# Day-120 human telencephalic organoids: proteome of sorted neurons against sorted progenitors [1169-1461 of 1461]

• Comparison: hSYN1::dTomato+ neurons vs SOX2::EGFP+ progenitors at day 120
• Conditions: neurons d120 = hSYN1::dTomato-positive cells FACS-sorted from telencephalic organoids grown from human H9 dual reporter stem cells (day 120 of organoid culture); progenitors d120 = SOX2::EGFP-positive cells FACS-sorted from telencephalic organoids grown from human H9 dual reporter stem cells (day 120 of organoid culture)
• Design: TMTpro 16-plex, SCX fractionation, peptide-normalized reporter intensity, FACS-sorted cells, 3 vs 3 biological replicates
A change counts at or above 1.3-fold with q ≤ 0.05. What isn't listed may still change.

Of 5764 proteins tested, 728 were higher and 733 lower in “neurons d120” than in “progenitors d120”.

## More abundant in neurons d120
• CORO1A – Coronin-1A [P31146] | 1.4×, 3/3 agree
• SEZ6 – Seizure protein 6 homolog [Q53EL9] | 1.4×, 3/3 agree
• CYFIP2 – Cytoplasmic FMR1-interacting protein 2 [Q96F07] | 1.4×, 3/3 agree
• SERPINI1 – Neuroserpin [Q99574] | 1.4×, 3/3 agree
• AHDC1 – Transcription factor Gibbin [Q5TGY3] | 1.4×, 3/3 agree
• VCAN – Versican core protein [P13611] | 1.4×, 3/3 agree
• SGTB – Small glutamine-rich tetratricopeptide repeat-containing protein beta [Q96EQ0] | 1.4×, 3/3 agree
• SMAP2 – Stromal membrane-associated protein 2 [Q8WU79] | 1.4×, 3/3 agree
• PRDX3 – Thioredoxin-dependent peroxide reductase, mitochondrial [P30048] | 1.4×, 3/3 agree
• GSDME – Gasdermin-E [O60443] | 1.4×, 3/3 agree
• HECW1 – E3 ubiquitin-protein ligase HECW1 [Q76N89] | 1.4×, 3/3 agree
• XPNPEP1 – Xaa-Pro aminopeptidase 1 [Q9NQW7] | 1.4×, 3/3 agree
• CAP2 – Adenylyl cyclase-associated protein 2 [P40123] | 1.3×, 3/3 agree
• DNASE2 – Deoxyribonuclease-2-alpha [O00115] | 1.3×, 3/3 agree
• PGAP4 – GPI-N-acetylgalactosamine transferase PGAP4 [Q9BRR3] | 1.3×, 3/3 agree
• NANS – N-acetylneuraminate-9-phosphate synthase [Q9NR45] | 1.3×, 3/3 agree
• DTX3 – Probable E3 ubiquitin-protein ligase DTX3 [Q8N9I9] | 1.3×, 3/3 agree
• TPM1 – Tropomyosin alpha-1 chain [P09493] | 1.3×, 3/3 agree
• MLYCD – Malonyl-CoA decarboxylase, mitochondrial [O95822] | 1.3×, 3/3 agree
• POU3F3 – POU domain, class 3, transcription factor 3 [P20264] | 1.3×, 3/3 agree
• FERRY3 – Ferry endosomal RAB5 effector complex subunit 3 [Q9NQ89] | 1.3×, 3/3 agree
• LAMTOR2 – Ragulator complex protein LAMTOR2 [Q9Y2Q5] | 1.3×, 3/3 agree
• TRIM32 – E3 ubiquitin-protein ligase TRIM32 [Q13049] | 1.3×, 3/3 agree
• NSF – Vesicle-fusing ATPase [P46459] | 1.3×, 3/3 agree
• ADPRS – ADP-ribosylhydrolase ARH3 [Q9NX46] | 1.3×, 3/3 agree
• TMEM121B – Transmembrane protein 121B [Q9BXQ6] | 1.3×, 3/3 agree
• ATP6V1E1 – V-type proton ATPase subunit E 1 [P36543] | 1.3×, 3/3 agree
• CPEB4 – Cytoplasmic polyadenylation element-binding protein 4 [Q17RY0] | 1.3×, 3/3 agree
• SOS1 – Son of sevenless homolog 1 [Q07889] | 1.3×, 3/3 agree
• ARMCX3 – Armadillo repeat-containing X-linked protein 3 [Q9UH62] | 1.3×, 3/3 agree
• GOLGA3 – Golgin subfamily A member 3 [Q08378] | 1.3×, 3/3 agree
• SCARB2 – Lysosome membrane protein 2 [Q14108] | 1.3×, 3/3 agree
• FAM110B – Protein FAM110B [Q8TC76] | 1.3×, 3/3 agree
• SIRT2 – NAD-dependent protein deacetylase sirtuin-2 [Q8IXJ6] | 1.3×, 3/3 agree
• ADD1 – Alpha-adducin [P35611] | 1.3×, 3/3 agree
• MINK1 – Misshapen-like kinase 1 [Q8N4C8] | 1.3×, 3/3 agree
• ATP6V1A – V-type proton ATPase catalytic subunit A [P38606] | 1.3×, 3/3 agree
• FARSB – Phenylalanine--tRNA ligase beta subunit [Q9NSD9] | 1.3×, 3/3 agree
• DCTN3 – Dynactin subunit 3 [O75935] | 1.3×, 3/3 agree
• AKT3 – RAC-gamma serine/threonine-protein kinase [Q9Y243] | 1.3×, 3/3 agree
• GATD1 – Glutamine amidotransferase-like class 1 domain-containing protein 1 [Q8NB37] | 1.3×, 3/3 agree
• GUSB – Beta-glucuronidase [P08236] | 1.3×, 3/3 agree
• VPS33B – Vacuolar protein sorting-associated protein 33B [Q9H267] | 1.3×, 3/3 agree
• HECA – Headcase protein homolog [Q9UBI9] | 1.3×, 3/3 agree
• ACP2 – Lysosomal acid phosphatase [P11117] | 1.3×, 3/3 agree
• DNAJC11 – DnaJ homolog subfamily C member 11 [Q9NVH1] | 1.3×, 3/3 agree
• CRYZL1 – Quinone oxidoreductase-like protein 1 [O95825] | 1.3×, 3/3 agree
• SCG3 – Secretogranin-3 [Q8WXD2] | 1.3×, 3/3 agree
• MYEF2 – Myelin expression factor 2 [Q9P2K5] | 1.3×, 3/3 agree
• GOLGA2 – Golgin subfamily A member 2 [Q08379] | 1.3×, 3/3 agree
• HIP1R – Huntingtin-interacting protein 1-related protein [O75146] | 1.3×, 3/3 agree
• PITPNC1 – Cytoplasmic phosphatidylinositol transfer protein 1 [Q9UKF7] | 1.3×, 3/3 agree
• TSPAN7 – Tetraspanin-7 [P41732] | 1.3×, 3/3 agree
• APOO – MICOS complex subunit MIC26 [Q9BUR5] | 1.3×, 3/3 agree
• AFG3L2 – Mitochondrial inner membrane m-AAA protease component AFG3L2 [Q9Y4W6] | 1.3×, 3/3 agree
• BMPR2 – Bone morphogenetic protein receptor type-2 [Q13873] | 1.3×, 3/3 agree
• RHOT1 – Mitochondrial Rho GTPase 1 [Q8IXI2] | 1.3×, 3/3 agree
• NDUFV2 – NADH dehydrogenase [ubiquinone] flavoprotein 2, mitochondrial [P19404] | 1.3×, 3/3 agree
• CS – Citrate synthase, mitochondrial [O75390] | 1.3×, 3/3 agree
• C8orf82 – UPF0598 protein C8orf82 [Q6P1X6] | 1.3×, 3/3 agree
• GDE1 – Glycerophosphodiester phosphodiesterase 1 [Q9NZC3] | 1.3×, 3/3 agree
• PDE1C – Dual specificity calcium/calmodulin-dependent 3',5'-cyclic nucleotide phosphodiesterase 1C [Q14123] | 1.3×, 3/3 agree
• STK32C – Serine/threonine-protein kinase 32C [Q86UX6] | 1.3×, 3/3 agree
• SDF2 – Stromal cell-derived factor 2 [Q99470] | 1.3×, 3/3 agree
• PCMT1 – Protein-L-isoaspartate(D-aspartate) O-methyltransferase [P22061] | 1.3×, 3/3 agree
• MAPRE2 – Microtubule-associated protein RP/EB family member 2 [Q15555] | 1.3×, 3/3 agree
• NDUFA5 – NADH dehydrogenase [ubiquinone] 1 alpha subcomplex subunit 5 [Q16718] | 1.3×, 3/3 agree
• EPB41L3 – Band 4.1-like protein 3 [Q9Y2J2] | 1.3×, 3/3 agree
• CSNK1D – Casein kinase I isoform delta [P48730] | 1.3×, 3/3 agree
• NRBP2 – Nuclear receptor-binding protein 2 [Q9NSY0] | 1.3×, 3/3 agree
• GDAP2 – Ganglioside-induced differentiation-associated protein 2 [Q9NXN4] | 1.3×, 3/3 agree
• ENGASE – Cytosolic endo-beta-N-acetylglucosaminidase [Q8NFI3] | 1.3×, 3/3 agree
• RAB11B – Ras-related protein Rab-11B [Q15907] | 1.3×, 3/3 agree
• TMEM126A – Transmembrane protein 126A [Q9H061] | 1.3×, 3/3 agree
• ERGIC1 – Endoplasmic reticulum-Golgi intermediate compartment protein 1 [Q969X5] | 1.3×, 3/3 agree
• FTL – Ferritin light chain [P02792] | 1.3×, 3/3 agree
• SERINC1 – Serine incorporator 1 [Q9NRX5] | 1.3×, 3/3 agree
• GRN – Progranulin [P28799] | 1.3×, 3/3 agree
• SCAI – Protein SCAI [Q8N9R8] | 1.3×, 3/3 agree
• SLC66A2 – Solute carrier family 66 member 2 [Q8N2U9] | 1.3×, 3/3 agree
• TOP2B – DNA topoisomerase 2-beta [Q02880] | 1.3×, 3/3 agree
• FOXG1 – Forkhead box protein G1 [P55316] | 1.3×, 3/3 agree
• MARCKSL1 – MARCKS-related protein [P49006] | 1.3×, 3/3 agree
• BORCS6 – BLOC-1-related complex subunit 6 [Q96GS4] | 1.3×, 3/3 agree
• PPP1R9A – Neurabin-1 [Q9ULJ8] | 1.3×, 3/3 agree
• PHF1 – PHD finger protein 1 [O43189] | 1.3×, 3/3 agree
• LSM11 – U7 snRNA-associated Sm-like protein LSm11 [P83369] | 1.3×, 3/3 agree
• FXR2 – RNA-binding protein FXR2 [P51116] | 1.3×, 3/3 agree
• SRC – Proto-oncogene tyrosine-protein kinase Src [P12931] | 1.3×, 3/3 agree
• DDX6 – Probable ATP-dependent RNA helicase DDX6 [P26196] | 1.3×, 3/3 agree
• POLB – DNA polymerase beta [P06746] | 1.3×, 3/3 agree
• THNSL1 – Threonine synthase-like 1 [Q8IYQ7] | 1.3×, 3/3 agree
• MANEAL – Glycoprotein endo-alpha-1,2-mannosidase-like protein [Q5VSG8] | 1.3×, 3/3 agree
• PDHX – Pyruvate dehydrogenase protein X component, mitochondrial [O00330] | 1.3×, 3/3 agree
• CTSD – Cathepsin D [P07339] | 1.3×, 3/3 agree
• AKR1A1 – Aldo-keto reductase family 1 member A1 [P14550] | 1.3×, 3/3 agree
• NAXD – ATP-dependent (S)-NAD(P)H-hydrate dehydratase [Q8IW45] | 1.3×, 3/3 agree
• RAB24 – Ras-related protein Rab-24 [Q969Q5] | 1.3×, 3/3 agree
• ATP5PD – ATP synthase peripheral stalk subunit d, mitochondrial [O75947] | 1.3×, 3/3 agree
• AGO3 – Protein argonaute-3 [Q9H9G7] | 1.3×, 3/3 agree
• MTURN – Maturin [Q8N3F0] | 1.3×, 3/3 agree
• SDR39U1 – Epimerase family protein SDR39U1 [Q9NRG7] | 1.3×, 3/3 agree
• DCTN2 – Dynactin subunit 2 [Q13561] | 1.3×, 3/3 agree
• LCMT1 – Leucine carboxyl methyltransferase 1 [Q9UIC8] | 1.3×, 3/3 agree
• CIR1 – Corepressor interacting with RBPJ 1 [Q86X95] | 1.3×, 3/3 agree
• ANKRD44 – Serine/threonine-protein phosphatase 6 regulatory ankyrin repeat subunit B [Q8N8A2] | 1.3×, 3/3 agree
• VPS8 – Vacuolar protein sorting-associated protein 8 homolog [Q8N3P4] | 1.3×, 3/3 agree
• GAA – Lysosomal alpha-glucosidase [P10253] | 1.3×, 3/3 agree
• ITSN1 – Intersectin-1 [Q15811] | 1.3×, 3/3 agree
• NCSTN – Nicastrin [Q92542] | 1.3×, 3/3 agree
• TMEM11 – Transmembrane protein 11, mitochondrial [P17152] | 1.3×, 3/3 agree
• MAN2B2 – Epididymis-specific alpha-mannosidase [Q9Y2E5] | 1.3×, 3/3 agree
• ACOT13 – Acyl-coenzyme A thioesterase 13 [Q9NPJ3] | 1.3×, 3/3 agree
• FYN – Tyrosine-protein kinase Fyn [P06241] | 1.3×, 3/3 agree
• RAMAC – RNA guanine-N7 methyltransferase activating subunit [Q9BTL3] | 1.3×, 3/3 agree
• PPP1CC – Serine/threonine-protein phosphatase PP1-gamma catalytic subunit [P36873] | 1.3×, 3/3 agree
• SCAMP1 – Secretory carrier-associated membrane protein 1 [O15126] | 1.3×, 3/3 agree
• COPS7B – COP9 signalosome complex subunit 7b [Q9H9Q2] | 1.3×, 3/3 agree
• SNX4 – Sorting nexin-4 [O95219] | 1.3×, 3/3 agree
• PACS1 – Phosphofurin acidic cluster sorting protein 1 [Q6VY07] | 1.3×, 3/3 agree
• ENPP4 – Bis(5'-adenosyl)-triphosphatase ENPP4 [Q9Y6X5] | 1.3×, 3/3 agree
• CCDC51 – Mitochondrial potassium channel [Q96ER9] | 1.3×, 3/3 agree
• NOL4 – Nucleolar protein 4 [O94818] | 1.3×, 3/3 agree
• ISCA1 – Iron-sulfur cluster assembly 1 homolog, mitochondrial [Q9BUE6] | 1.3×, 3/3 agree
• CHP1 – Calcineurin B homologous protein 1 [Q99653] | 1.3×, 3/3 agree
• COL6A2 – Collagen alpha-2(VI) chain [P12110] | 1.3×, 3/3 agree
• PFDN6 – Prefoldin subunit 6 [O15212] | 1.3×, 3/3 agree
• TPI1 – Triosephosphate isomerase [P60174] | 1.3×, 3/3 agree
• SYVN1 – E3 ubiquitin-protein ligase synoviolin [Q86TM6] | 1.3×, 3/3 agree
• HAGH – Hydroxyacylglutathione hydrolase, mitochondrial [Q16775] | 1.3×, 3/3 agree
• APBA1 – Amyloid-beta A4 precursor protein-binding family A member 1 [Q02410] | 1.3×, 3/3 agree
• PRKACA – cAMP-dependent protein kinase catalytic subunit alpha [P17612] | 1.3×, 3/3 agree
• KLC2 – Kinesin light chain 2 [Q9H0B6] | 1.3×, 3/3 agree
• ANKRD50 – Ankyrin repeat domain-containing protein 50 [Q9ULJ7] | 1.3×, 3/3 agree
• SNIP1 – Smad nuclear-interacting protein 1 [Q8TAD8] | 1.3×, 3/3 agree
• RAB39A – Ras-related protein Rab-39A [Q14964] | 1.3×, 3/3 agree
• GRPEL1 – GrpE protein homolog 1, mitochondrial [Q9HAV7] | 1.3×, 3/3 agree
• OXSR1 – Serine/threonine-protein kinase OSR1 [O95747] | 1.3×, 3/3 agree
• SNX30 – Sorting nexin-30 [Q5VWJ9] | 1.3×, 3/3 agree
• GOLGA5 – Golgin subfamily A member 5 [Q8TBA6] | 1.3×, 3/3 agree
• GPX1 – Glutathione peroxidase 1 [P07203] | 1.3×, 3/3 agree
• MYG1 – MYG1 exonuclease [Q9HB07] | 1.3×, 3/3 agree
• ZNF462 – Zinc finger protein 462 [Q96JM2] | 1.3×, 3/3 agree
• DLD – Dihydrolipoyl dehydrogenase, mitochondrial [P09622] | 1.3×, 3/3 agree

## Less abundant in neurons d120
• UFC1 – Ubiquitin-fold modifier-conjugating enzyme 1 [Q9Y3C8] | 1.4×, 3/3 agree
• MCL1 – Induced myeloid leukemia cell differentiation protein Mcl-1 [Q07820] | 1.4×, 3/3 agree
• ESYT1 – Extended synaptotagmin-1 [Q9BSJ8] | 1.4×, 3/3 agree
• RFTN1 – Raftlin [Q14699] | 1.4×, 3/3 agree
• ACTN4 – Alpha-actinin-4 [O43707] | 1.4×, 3/3 agree
• PHYHIPL – Phytanoyl-CoA hydroxylase-interacting protein-like [Q96FC7] | 1.4×, 3/3 agree
• PPP4R3B – Serine/threonine-protein phosphatase 4 regulatory subunit 3B [Q5MIZ7] | 1.4×, 3/3 agree
• TXNDC16 – Thioredoxin domain-containing protein 16 [Q9P2K2] | 1.4×, 3/3 agree
• BLTP3A – Bridge-like lipid transfer protein family member 3A [Q6BDS2] | 1.4×, 3/3 agree
• IPO5 – Importin-5 [O00410] | 1.4×, 3/3 agree
• NEDD4 – E3 ubiquitin-protein ligase NEDD4 [P46934] | 1.4×, 3/3 agree
• PIN4 – Peptidyl-prolyl cis-trans isomerase NIMA-interacting 4 [Q9Y237] | 1.4×, 3/3 agree
• PGGT1B – Geranylgeranyl transferase type-1 subunit beta [P53609] | 1.4×, 3/3 agree
• NHLRC2 – NHL repeat-containing protein 2 [Q8NBF2] | 1.4×, 3/3 agree
• ALDH7A1 – Alpha-aminoadipic semialdehyde dehydrogenase [P49419] | 1.4×, 3/3 agree
• ZCCHC9 – Zinc finger CCHC domain-containing protein 9 [Q8N567] | 1.4×, 3/3 agree
• H1-3 – Histone H1.3 [P16402] | 1.4×, 3/3 agree
• FADS2 – Acyl-CoA 6-desaturase [O95864] | 1.4×, 3/3 agree
• CDC42EP4 – Cdc42 effector protein 4 [Q9H3Q1] | 1.4×, 3/3 agree
• RAD50 – DNA repair protein RAD50 [Q92878] | 1.4×, 3/3 agree
• NUDCD2 – NudC domain-containing protein 2 [Q8WVJ2] | 1.4×, 3/3 agree
• ARNT – Aryl hydrocarbon receptor nuclear translocator [P27540] | 1.4×, 3/3 agree
• RCC2 – Protein RCC2 [Q9P258] | 1.4×, 3/3 agree
• KLF12 – Krueppel-like factor 12 [Q9Y4X4] | 1.4×, 3/3 agree
• SRA1 – Steroid receptor RNA activator 1 [Q9HD15] | 1.4×, 3/3 agree
• DNAAF5 – Dynein axonemal assembly factor 5 [Q86Y56] | 1.4×, 3/3 agree
• DAP – Death-associated protein 1 [P51397] | 1.4×, 3/3 agree
• SCRIB – Protein scribble homolog [Q14160] | 1.4×, 3/3 agree
• SRBD1 – S1 RNA-binding domain-containing protein 1 [Q8N5C6] | 1.4×, 3/3 agree
• FNDC3A – Fibronectin type-III domain-containing protein 3A [Q9Y2H6] | 1.4×, 3/3 agree
• SEC11C – Signal peptidase complex catalytic subunit SEC11C [Q9BY50] | 1.4×, 3/3 agree
• LBR – Delta(14)-sterol reductase LBR [Q14739] | 1.4×, 3/3 agree
• BRAT1 – Integrator complex assembly factor BRAT1 [Q6PJG6] | 1.4×, 3/3 agree
• LLGL1 – Lethal(2) giant larvae protein homolog 1 [Q15334] | 1.4×, 3/3 agree
• PGM3 – Phosphoacetylglucosamine mutase [O95394] | 1.4×, 3/3 agree
• CKB – Creatine kinase B-type [P12277] | 1.4×, 3/3 agree
• DPF2 – Zinc finger protein ubi-d4 [Q92785] | 1.4×, 3/3 agree
• TTC21B – Tetratricopeptide repeat protein 21B [Q7Z4L5] | 1.4×, 3/3 agree
• LZTFL1 – Leucine zipper transcription factor-like protein 1 [Q9NQ48] | 1.4×, 3/3 agree
• ZNF146 – Zinc finger protein OZF [Q15072] | 1.4×, 3/3 agree
• CEP131 – Centrosomal protein of 131 kDa [Q9UPN4] | 1.4×, 3/3 agree
• CDC16 – Cell division cycle protein 16 homolog [Q13042] | 1.4×, 3/3 agree
• CLCC1 – Chloride channel CLIC-like protein 1 [Q96S66] | 1.4×, 3/3 agree
• RILPL1 – RILP-like protein 1 [Q5EBL4] | 1.4×, 3/3 agree
• CHMP4A – Charged multivesicular body protein 4a [Q9BY43] | 1.4×, 3/3 agree
• EFS – Embryonal Fyn-associated substrate [O43281] | 1.4×, 3/3 agree
• ATP1B2 – Sodium/potassium-transporting ATPase subunit beta-2 [P14415] | 1.4×, 3/3 agree
• EZH2 – Histone-lysine N-methyltransferase EZH2 [Q15910] | 1.4×, 3/3 agree
• RANBP1 – Ran-specific GTPase-activating protein [P43487] | 1.4×, 3/3 agree
• LGALS1 – Galectin-1 [P09382] | 1.4×, 3/3 agree
• SETX – Probable helicase senataxin [Q7Z333] | 1.4×, 3/3 agree
• H6PD – GDH/6PGL endoplasmic bifunctional protein [O95479] | 1.4×, 3/3 agree
• PSME1 – Proteasome activator complex subunit 1 [Q06323] | 1.4×, 3/3 agree
• CETN3 – Centrin-3 [O15182] | 1.4×, 3/3 agree
• ECI1 – Enoyl-CoA delta isomerase 1, mitochondrial [P42126] | 1.4×, 3/3 agree
• SEPTIN11 – Septin-11 [Q9NVA2] | 1.4×, 3/3 agree
• FERMT2 – Fermitin family homolog 2 [Q96AC1] | 1.4×, 3/3 agree
• PAPOLA – Poly(A) polymerase alpha [P51003] | 1.4×, 3/3 agree
• SUV39H2 – Histone-lysine N-methyltransferase SUV39H2 [Q9H5I1] | 1.4×, 3/3 agree
• CRABP1 – Cellular retinoic acid-binding protein 1 [P29762] | 1.3×, 3/3 agree
• RASA3 – Ras GTPase-activating protein 3 [Q14644] | 1.3×, 3/3 agree
• DHTKD1 – 2-oxoadipate dehydrogenase complex component E1 [Q96HY7] | 1.3×, 3/3 agree
• MTCL2 – Microtubule cross-linking factor 2 [O94964] | 1.3×, 3/3 agree
• HEATR6 – HEAT repeat-containing protein 6 [Q6AI08] | 1.3×, 3/3 agree
• RNASEH2C – Ribonuclease H2 subunit C [Q8TDP1] | 1.3×, 3/3 agree
• ADI1 – Acireductone dioxygenase [Q9BV57] | 1.3×, 3/3 agree
• IFT27 – Intraflagellar transport protein 27 homolog [Q9BW83] | 1.3×, 3/3 agree
• HACE1 – E3 ubiquitin-protein ligase HACE1 [Q8IYU2] | 1.3×, 3/3 agree
• TSR1 – Pre-rRNA-processing protein TSR1 homolog [Q2NL82] | 1.3×, 3/3 agree
• PSME2 – Proteasome activator complex subunit 2 [Q9UL46] | 1.3×, 3/3 agree
• ASPH – Aspartyl/asparaginyl beta-hydroxylase [Q12797] | 1.3×, 3/3 agree
• NTMT1 – N-terminal Xaa-Pro-Lys N-methyltransferase 1 [Q9BV86] | 1.3×, 3/3 agree
• TUBGCP2 – Gamma-tubulin complex component 2 [Q9BSJ2] | 1.3×, 3/3 agree
• SPR – Sepiapterin reductase [P35270] | 1.3×, 3/3 agree
• ARNT2 – Aryl hydrocarbon receptor nuclear translocator 2 [Q9HBZ2] | 1.3×, 3/3 agree
• USP8 – Ubiquitin carboxyl-terminal hydrolase 8 [P40818] | 1.3×, 3/3 agree
• GALM – Galactose mutarotase [Q96C23] | 1.3×, 3/3 agree
• HMGCR – 3-hydroxy-3-methylglutaryl-coenzyme A reductase [P04035] | 1.3×, 3/3 agree
• RRP15 – RRP15-like protein [Q9Y3B9] | 1.3×, 3/3 agree
• MSH2 – DNA mismatch repair protein Msh2 [P43246] | 1.3×, 3/3 agree
• YY1 – Transcriptional repressor protein YY1 [P25490] | 1.3×, 3/3 agree
• RAB28 – Ras-related protein Rab-28 [P51157] | 1.3×, 3/3 agree
• ASAP1 – Arf-GAP with SH3 domain, ANK repeat and PH domain-containing protein 1 [Q9ULH1] | 1.3×, 3/3 agree
• STXBP3 – Syntaxin-binding protein 3 [O00186] | 1.3×, 3/3 agree
• MAP1A – Microtubule-associated protein 1A [P78559] | 1.3×, 3/3 agree
• DNAJC3 – DnaJ homolog subfamily C member 3 [Q13217] | 1.3×, 3/3 agree
• SRSF6 – Serine/arginine-rich splicing factor 6 [Q13247] | 1.3×, 3/3 agree
• PLXNB1 – Plexin-B1 [O43157] | 1.3×, 3/3 agree
• ATP6V1G1 – V-type proton ATPase subunit G 1 [O75348] | 1.3×, 3/3 agree
• LIMS1 – LIM and senescent cell antigen-like-containing domain protein 1 [P48059] | 1.3×, 3/3 agree
• MSH6 – DNA mismatch repair protein Msh6 [P52701] | 1.3×, 3/3 agree
• BID – BH3-interacting domain death agonist [P55957] | 1.3×, 3/3 agree
• PIGN – GPI ethanolamine phosphate transferase 1 [O95427] | 1.3×, 3/3 agree
• PARP1 – Poly [ADP-ribose] polymerase 1 [P09874] | 1.3×, 3/3 agree
• REXO2 – Oligoribonuclease, mitochondrial [Q9Y3B8] | 1.3×, 3/3 agree
• ECI2 – Enoyl-CoA delta isomerase 2 [O75521] | 1.3×, 3/3 agree
• MTPAP – Poly(A) RNA polymerase, mitochondrial [Q9NVV4] | 1.3×, 3/3 agree
• ASCC1 – Activating signal cointegrator 1 complex subunit 1 [Q8N9N2] | 1.3×, 3/3 agree
• PTK2 – Focal adhesion kinase 1 [Q05397] | 1.3×, 3/3 agree
• UBN2 – Ubinuclein-2 [Q6ZU65] | 1.3×, 3/3 agree
• DNMT3A – DNA (cytosine-5)-methyltransferase 3A [Q9Y6K1] | 1.3×, 3/3 agree
• JADE1 – Protein Jade-1 [Q6IE81] | 1.3×, 3/3 agree
• SMC1A – Structural maintenance of chromosomes protein 1A [Q14683] | 1.3×, 3/3 agree
• TRMT11 – tRNA (guanine(10)-N(2))-methyltransferase TRMT11 [Q7Z4G4] | 1.3×, 3/3 agree
• RARS2 – Probable arginine--tRNA ligase, mitochondrial [Q5T160] | 1.3×, 3/3 agree
• ACTL6A – Actin-like protein 6A [O96019] | 1.3×, 3/3 agree
• PPP6R3 – Serine/threonine-protein phosphatase 6 regulatory subunit 3 [Q5H9R7] | 1.3×, 3/3 agree
• HOMER3 – Homer protein homolog 3 [Q9NSC5] | 1.3×, 3/3 agree
• KMT2C – Histone-lysine N-methyltransferase 2C [Q8NEZ4] | 1.3×, 3/3 agree
• DYNC2H1 – Cytoplasmic dynein 2 heavy chain 1 [Q8NCM8] | 1.3×, 3/3 agree
• MFGE8 – Lactadherin [Q08431] | 1.3×, 3/3 agree
• PASK – PAS domain-containing serine/threonine-protein kinase [Q96RG2] | 1.3×, 3/3 agree
• IFT70A – Intraflagellar transport protein 70A [Q86WT1] | 1.3×, 3/3 agree
• ZNF771 – Zinc finger protein 771 [Q7L3S4] | 1.3×, 3/3 agree
• EEF1D – Elongation factor 1-delta [P29692] | 1.3×, 3/3 agree
• TRIP4 – Activating signal cointegrator 1 [Q15650] | 1.3×, 3/3 agree
• SMARCD1 – SWI/SNF-related matrix-associated actin-dependent regulator of chromatin subfamily D member 1 [Q96GM5] | 1.3×, 3/3 agree
• ZBTB33 – Transcriptional regulator Kaiso [Q86T24] | 1.3×, 3/3 agree
• NME4 – Nucleoside diphosphate kinase, mitochondrial [O00746] | 1.3×, 3/3 agree
• IFT172 – Intraflagellar transport protein 172 homolog [Q9UG01] | 1.3×, 3/3 agree
• OARD1 – ADP-ribose glycohydrolase OARD1 [Q9Y530] | 1.3×, 3/3 agree
• CHD4 – Chromodomain-helicase-DNA-binding protein 4 [Q14839] | 1.3×, 3/3 agree
• TIA1 – Cytotoxic granule associated RNA binding protein TIA1 [P31483] | 1.3×, 3/3 agree
• MDC1 – Mediator of DNA damage checkpoint protein 1 [Q14676] | 1.3×, 3/3 agree
• RBP1 – Retinol-binding protein 1 [P09455] | 1.3×, 3/3 agree
• ACADVL – Very long-chain specific acyl-CoA dehydrogenase, mitochondrial [P49748] | 1.3×, 3/3 agree
• EPB41 – Protein 4.1 [P11171] | 1.3×, 3/3 agree
• ERLIN1 – Erlin-1 [O75477] | 1.3×, 3/3 agree
• TRAF3IP1 – TRAF3-interacting protein 1 [Q8TDR0] | 1.3×, 3/3 agree
• DDX39A – ATP-dependent RNA helicase DDX39A [O00148] | 1.3×, 3/3 agree
• XPO4 – Exportin-4 [Q9C0E2] | 1.3×, 3/3 agree
• SSRP1 – FACT complex subunit SSRP1 [Q08945] | 1.3×, 3/3 agree
• NVL – Nuclear valosin-containing protein-like [O15381] | 1.3×, 3/3 agree
• YBX3 – Y-box-binding protein 3 [P16989] | 1.3×, 3/3 agree
• NCOR1 – Nuclear receptor corepressor 1 [O75376] | 1.3×, 3/3 agree
• TTC4 – Tetratricopeptide repeat protein 4 [O95801] | 1.3×, 3/3 agree
• NUBP2 – Cytosolic Fe-S cluster assembly factor NUBP2 [Q9Y5Y2] | 1.3×, 3/3 agree
• ANAPC2 – Anaphase-promoting complex subunit 2 [Q9UJX6] | 1.3×, 3/3 agree
• FADS1 – Acyl-CoA (8-3)-desaturase [O60427] | 1.3×, 3/3 agree
• ADAM17 – Disintegrin and metalloproteinase domain-containing protein 17 [P78536] | 1.3×, 3/3 agree
• TARS1 – Threonine--tRNA ligase 1, cytoplasmic [P26639] | 1.3×, 3/3 agree
• HSPA4L – Heat shock 70 kDa protein 4L [O95757] | 1.3×, 3/3 agree
• FABP5 – Fatty acid-binding protein 5 [Q01469] | 1.3×, 3/3 agree
• SUFU – Suppressor of fused homolog [Q9UMX1] | 1.3×, 3/3 agree
• GPN1 – GPN-loop GTPase 1 [Q9HCN4] | 1.3×, 3/3 agree
• TSPAN6 – Tetraspanin-6 [O43657] | 1.3×, 3/3 agree
• PLPBP – Pyridoxal phosphate homeostasis protein [O94903] | 1.3×, 3/3 agree
• SOX3 – Transcription factor SOX-3 [P41225] | 1.3×, 3/3 agree
• NSMCE3 – Non-structural maintenance of chromosomes element 3 homolog [Q96MG7] | 1.3×, 3/3 agree